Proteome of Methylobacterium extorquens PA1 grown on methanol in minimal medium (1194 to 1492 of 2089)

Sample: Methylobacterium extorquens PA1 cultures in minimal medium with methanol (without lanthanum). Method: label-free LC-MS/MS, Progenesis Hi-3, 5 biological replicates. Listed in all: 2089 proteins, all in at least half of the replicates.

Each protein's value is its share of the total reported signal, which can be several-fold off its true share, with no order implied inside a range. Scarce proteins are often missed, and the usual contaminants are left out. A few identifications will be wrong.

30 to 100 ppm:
gene or accession,name,matched species
gcvH,Glycine cleavage system H protein,Methylorubrum extorquens
ispE,4-diphosphocytidyl-2-C-methyl-D-erythritol kinase,Methylorubrum extorquens
lipA,Lipoyl synthase,Methylorubrum extorquens
lpxD,UDP-3-O-acylglucosamine N-acyltransferase,Methylorubrum extorquens
Mchl_4647,NAD(P)H dehydrogenase (quinone),Methylorubrum extorquens
miaB,tRNA-2-methylthio-N(6)-dimethylallyladenosine synthase,Methylorubrum extorquens
mnmA,tRNA-specific 2-thiouridylase MnmA,Methylorubrum extorquens
rutF2,FMN reductase (NADH) RutF 2,Methylorubrum extorquens
trpD,Anthranilate phosphoribosyltransferase,Methylorubrum extorquens
WP_003597189.1,hypothetical protein,
WP_003597433.1,ubiquinone-binding protein,
WP_003597705.1,phosphoenolpyruvate synthase regulatory protein,
WP_003597787.1,pyridoxal kinase,
WP_003597946.1,glycogen debranching enzyme,
WP_003597962.1,photosystem reaction center subunit H,
WP_003598133.1,peptidyl-tRNA hydrolase,
WP_003599081.1,hypothetical protein,
WP_003599086.1,cold-shock protein,
WP_003599654.1,hypothetical protein,
WP_003599888.1,TetR family transcriptional regulator,
WP_003599951.1,peptidase,
WP_003600022.1,DNA-binding response regulator,
WP_003600117.1,arabinose ABC transporter permease,
WP_003600226.1,urease subunit alpha,
WP_003600229.1,Urease accessory protein UreG 1,
WP_003600594.1,cell division ATP-binding protein FtsE,
WP_003600613.1,chemotaxis protein,
WP_003600762.1,bifunctional uridylyltransferase/uridylyl-removing protein,
WP_003600922.1,ATP-dependent Clp protease adaptor ClpS,
WP_003600939.1,BolA family transcriptional regulator,
WP_003601301.1,phytoene synthase,
WP_003601356.1,hypothetical protein,
WP_003601459.1,hypothetical protein,
WP_003601462.1,chromosome partitioning protein ParA,
WP_003601479.1,DNA-binding response regulator,
WP_003601773.1,Co2+/Mg2+ efflux protein ApaG,
WP_003602251.1,enoyl-CoA hydratase,
WP_003602574.1,3-methyl-2-oxobutanoate hydroxymethyltransferase,
WP_003602809.1,biopolymer transporter ExbD,
WP_003603193.1,hypothetical protein,
WP_003603222.1,hypothetical protein,
WP_003603578.1,XRE family transcriptional regulator,
WP_003603744.1,(2Fe-2S)-binding protein,
WP_003604165.1,serine acetyltransferase,
WP_003604426.1,methionine biosynthesis protein MetW,
WP_003604427.1,homoserine O-acetyltransferase,
WP_003604522.1,two-component system response regulator,
WP_003604639.1,ATP-dependent protease,
WP_003604674.1,pantetheine-phosphate adenylyltransferase,
WP_003604821.1,hypothetical protein,
WP_003604914.1,hypothetical protein,
WP_003605238.1,AMP nucleosidase,
WP_003605377.1,hypothetical protein,
WP_003605437.1,phosphatase,
WP_003605707.1,MarR family transcriptional regulator,
WP_003605735.1,,
WP_003605995.1,twin arginine-targeting protein translocase TatB,
WP_003606160.1,hypothetical protein,
WP_003607245.1,hypothetical protein,
WP_003607310.1,DNA-binding response regulator,
WP_004446275.1,replicative DNA helicase,
WP_004446373.1,hypothetical protein,
WP_012251834.1,transcription factor,
WP_012251926.1,alpha/beta hydrolase,
WP_012251997.1,N-(5'-phosphoribosyl)anthranilate isomerase,
WP_012251998.1,integration host factor subunit beta,
WP_012252003.1,hypothetical protein,
WP_012252008.1,chemotaxis sensory transducer,
WP_012252023.1,excinuclease ABC subunit A,
WP_012252086.1,DEAD/DEAH box helicase,
WP_012252087.1,,
WP_012252093.1,,
WP_012252097.1,pyridoxamine 5'-phosphate oxidase,
WP_012252100.1,catalase,
WP_012252119.1,hypothetical protein,Methylobacterium extorquens
WP_012252128.1,,
WP_012252146.1,hypothetical protein,
WP_012252148.1,AMP-dependent synthetase,
WP_012252168.1,acetylornithine deacetylase,
WP_012252187.1,formate dehydrogenase subunit gamma,
WP_012252194.1,heat-inducible transcriptional repressor HrcA,
WP_012252198.1,ethanolamine utilization protein EutM,
WP_012252199.1,rRNA (cytidine-2'-O-)-methyltransferase,
WP_012252244.1,mandelate racemase,
WP_012252370.1,hypothetical protein,
WP_012252411.1,phosphoglycerate dehydrogenase,
WP_012252425.1,flagellin,
WP_012252438.1,dihydrodipicolinate synthase family protein,
WP_012252540.1,RNA-binding protein,
WP_012252545.1,hypothetical protein,
WP_012252570.1,SAM-dependent methyltransferase,
WP_012252576.1,glycine cleavage system protein T,
WP_012252606.1,ABC transporter permease,
WP_012252613.1,16S rRNA (uracil(1498)-N(3))-methyltransferase,
WP_012252619.1,hypothetical protein,
WP_012252641.1,AFG1 family ATPase,
WP_012252656.1,hypothetical protein,
WP_012252664.1,polyisoprenoid-binding protein,
WP_012252669.1,hypothetical protein,
WP_012252672.1,pyridine nucleotide-disulfide oxidoreductase,
WP_012252673.1,LysR family transcriptional regulator,
WP_012252683.1,hypothetical protein,
WP_012252693.1,RNA polymerase factor sigma-32,
WP_012252730.1,"cobyrinic acid a,c-diamide synthase",
WP_012252734.1,molybdate ABC transporter substrate-binding protein,
WP_012252749.1,multidrug ABC transporter substrate-binding protein,
WP_012252797.1,multidrug transporter,
WP_012252859.1,hypothetical protein,
WP_012252868.1,ATP-binding protein,
WP_012252882.1,histidine kinase,
WP_012252891.1,hypothetical protein,
WP_012252928.1,aspartate aminotransferase family protein,
WP_012252955.1,phosphoglyceromutase,
WP_012252992.1,cytochrome d ubiquinol oxidase subunit II,
WP_012253003.1,hypothetical protein,
WP_012253023.1,transcriptional regulator,
WP_012253078.1,LytTR family transcriptional regulator,
WP_012253089.1,uracil-DNA glycosylase,
WP_012253099.1,esterase,
WP_012253105.1,shikimate dehydrogenase,
WP_012253107.1,septum formation inhibitor Maf,
WP_012253115.1,acylglycerophosphoethanolamine acyltransferase,
WP_012253117.1,DSBA oxidoreductase,
WP_012253133.1,aminotransferase,
WP_012253140.1,chemotaxis response regulator protein-glutamate methylesterase,
WP_012253174.1,transcriptional regulator,
WP_012253188.1,hypothetical protein,
WP_012253190.1,cyclohexadienyl dehydrogenase,
WP_012253202.1,hypothetical protein,
WP_012253213.1,glycosyl transferase,
WP_012253223.1,methionyl-tRNA formyltransferase,
WP_012253266.1,NADPH:quinone reductase,
WP_012253324.1,hydroxyisourate hydrolase,
WP_012253354.1,TIGR01620 family protein,
WP_012253373.1,dihydroneopterin aldolase,
WP_012253381.1,two-component sensor histidine kinase,
WP_012253393.1,hypothetical protein,
WP_012253406.1,glycosyl transferase family 1,
WP_012253409.1,DNA polymerase III subunit gamma/tau,
WP_012253431.1,hypothetical protein,
WP_012253432.1,hypothetical protein,
WP_012253470.1,glutathione S-transferase,
WP_012253527.1,LuxR family transcriptional regulator,
WP_012253553.1,diguanylate cyclase,
WP_012253574.1,SpoVR family protein,
WP_012253575.1,phosphoribosylglycinamide formyltransferase,
WP_012253588.1,2-octaprenyl-6-methoxyphenyl hydroxylase,
WP_012253604.1,dihydroorotate dehydrogenase,
WP_012253625.1,creatininase,
WP_012253642.1,hydrolase,
WP_012253710.1,iron-sulfur cluster assembly scaffold protein,
WP_012253727.1,chemotaxis sensory transducer,
WP_012253732.1,DSBA oxidoreductase,
WP_012253746.1,glutathione-dependent formaldehyde dehydrogenase,
WP_012253755.1,flavin reductase,
WP_012253791.1,D-cysteine desulfhydrase,
WP_012253797.1,hypothetical protein,
WP_012253808.1,ribonuclease R,
WP_012253916.1,organic solvent tolerance protein OstA,
WP_012253917.1,ABC transporter ATP-binding protein,
WP_012253938.1,acetolactate synthase,
WP_012253943.1,protein-tyrosine-phosphatase,
WP_012253944.1,branched chain amino acid ABC transporter substrate-binding protein,
WP_012253981.1,hypothetical protein,
WP_012254003.1,4Fe-4S ferredoxin,
WP_012254004.1,hypothetical protein,
WP_012254026.1,hypothetical protein,
WP_012254027.1,hypothetical protein,
WP_012254037.1,diacylglycerol kinase,
WP_012254051.1,hypothetical protein,
WP_012254065.1,,
WP_012254084.1,4-alpha-glucanotransferase,
WP_012254121.1,ABC transporter ATP-binding protein,
WP_012254136.1,hypothetical protein,
WP_012254147.1,hypothetical protein,
WP_012254179.1,multidrug transporter AcrB,
WP_012254195.1,molybdopterin molybdenumtransferase MoeA,
WP_012254201.1,photosystem reaction center subunit H,
WP_012254202.1,glucan biosynthesis protein D,
WP_012254223.1,polyphenol oxidase,
WP_012254237.1,MBL fold metallo-hydrolase,
WP_012254270.1,hypothetical protein,
WP_012254292.1,thymidine phosphorylase,
WP_012254321.1,gamma-glutamylcyclotransferase,
WP_012254322.1,acylphosphatase,
WP_012254339.1,phosphohydrolase,
WP_012254344.1,8-oxoguanine deaminase,
WP_012254368.1,lytic transglycosylase,
WP_012254384.1,tRNA guanosine(34) transglycosylase Tgt,
WP_012254429.1,photosystem reaction center subunit H,
WP_012254434.1,oxidoreductase,
WP_012254445.1,RNA methyltransferase,
WP_012254504.1,ABC transporter substrate-binding protein,
WP_012254535.1,formate dehydrogenase accessory protein FdhD,
WP_012254541.1,hypothetical protein,
WP_012254563.1,carbamoyltransferase,
WP_012254564.1,hypothetical protein,
WP_012254569.1,signal transduction histidine kinase,
WP_012254578.1,aspartate carbamoyltransferase,
WP_012254581.1,DNA processing protein DprA,
WP_012254676.1,AMP-dependent synthetase,
WP_012254680.1,adenine deaminase,
WP_012254681.1,23S rRNA methyltransferase,
WP_012254712.1,5-carboxymethyl-2-hydroxymuconate isomerase,
WP_012254735.1,Crp/Fnr family transcriptional regulator,
WP_012254833.1,short chain dehydrogenase,
WP_012254845.1,short-chain dehydrogenase,
WP_012254866.1,organic solvent tolerance protein,
WP_012254874.1,1-aminocyclopropane-1-carboxylate deaminase,
WP_012254919.1,hypothetical protein,
WP_012254971.1,hypothetical protein,
WP_012255067.1,exodeoxyribonuclease VII large subunit,
WP_012255069.1,transcription elongation factor,
WP_012255070.1,alcohol dehydrogenase,
WP_012255110.1,ubiquinone biosynthesis protein UbiB,
WP_012255119.1,hypothetical protein,
WP_012255123.1,peptide deformylase,
WP_012255158.1,arylesterase,
WP_012255166.1,hypothetical protein,
WP_012255178.1,glutathione S-transferase,
WP_012255183.1,blue-light sensor BLUF,
WP_012255200.1,hybrid sensor histidine kinase/response regulator,
WP_012255202.1,hypothetical protein,
WP_012255204.1,excinuclease ABC subunit B,
WP_012255248.1,translation factor Sua5,
WP_012255250.1,hybrid sensor histidine kinase/response regulator,
WP_012255252.1,circadian clock protein KaiB,
WP_012255253.1,circadian clock protein KaiC,
WP_012255260.1,hypothetical protein,
WP_012255312.1,"phosphoribosyl 1,2-cyclic phosphodiesterase",
WP_012255381.1,peroxiredoxin,
WP_012255392.1,DNA mismatch repair protein MutS,
WP_012255427.1,pilus assembly protein PilZ,
WP_012255463.1,thioredoxin-disulfide reductase,
WP_012255471.1,ABC transporter,
WP_012255473.1,3-oxoacyl-ACP reductase,
WP_012255495.1,glucokinase,
WP_012255506.1,N-acetyltransferase GCN5,
WP_012255575.1,twin-arginine translocation pathway signal,
WP_012255613.1,NADPH:quinone oxidoreductase,
WP_012255698.1,penicillin-binding protein,
WP_012255701.1,hypothetical protein,
WP_012255706.1,threonine aldolase,
WP_012255707.1,carboxylate-amine ligase,
WP_012255726.1,cyclic pyranopterin monophosphate synthase accessory protein,
WP_012255727.1,molybdopterin molybdenumtransferase MoeA,
WP_012255788.1,cysteine--tRNA ligase,
WP_012255792.1,membrane protein,
WP_012255802.1,protein TolA,
WP_012255808.1,Holliday junction DNA helicase RuvB,
WP_012255858.1,6-phosphogluconate dehydrogenase,
WP_012605768.1,transcriptional regulator,
WP_012752876.1,sugar transporter,Methylobacterium extorquens
WP_015950690.1,hypothetical protein,
WP_015950992.1,flagellar motor protein MotA,
WP_015952069.1,diguanylate cyclase,
WP_015952230.1,ABC transporter ATP-binding protein,
WP_041358313.1,tol-pal system-associated acyl-CoA thioesterase,
WP_041358388.1,ATP-dependent protease subunit HslV,
WP_041358658.1,PhnA-like protein,
WP_041928919.1,hypothetical protein,
WP_041929002.1,hypothetical protein,
WP_042508660.1,diguanylate phosphodiesterase,
WP_042508661.1,bifunctional riboflavin kinase/FMN adenylyltransferase,
WP_042508682.1,MFS transporter,
WP_042508704.1,adenosylmethionine--8-amino-7-oxononanoate aminotransferase BioA,
WP_042508705.1,glycine dehydrogenase (aminomethyl-transferring),
WP_042508720.1,pseudouridine synthase,
WP_042508781.1,alpha/beta hydrolase,
WP_042508792.1,gamma-glutamyltranspeptidase,
WP_042508798.1,ABC transporter substrate-binding protein,
WP_042508823.1,hemolysin,
WP_042508836.1,hypothetical protein,
WP_042508852.1,dehydratase,
WP_042508859.1,hypothetical protein,
WP_042508866.1,hypothetical protein,
WP_042508904.1,DNA topoisomerase IV subunit B,
WP_042508915.1,peptidase M48,
WP_042508966.1,hypothetical protein,
WP_042508980.1,nicotinamidase,
WP_042508982.1,agmatinase,
WP_042508983.1,hypothetical protein,
WP_042508988.1,peptide synthetase,
WP_042508989.1,diguanylate cyclase,
WP_042509007.1,GntR family transcriptional regulator,
WP_042509023.1,acriflavin resistance protein,
WP_042509041.1,ABC transporter,
WP_042509042.1,ferredoxin--nitrite reductase,
WP_042509045.1,hypothetical protein,
WP_042509101.1,hypothetical protein,
WP_042509138.1,nucleoside-diphosphate sugar epimerase,
WP_042509147.1,glycosyl transferase,
WP_042509152.1,cellulase,
WP_042509165.1,hypothetical protein,
WP_042509166.1,hypothetical protein,
WP_042509184.1,hypothetical protein,
WP_042509199.1,hypothetical protein,
WP_042509277.1,mechanosensitive ion channel protein MscS,
WP_042509278.1,cyclic nucleotide-binding protein,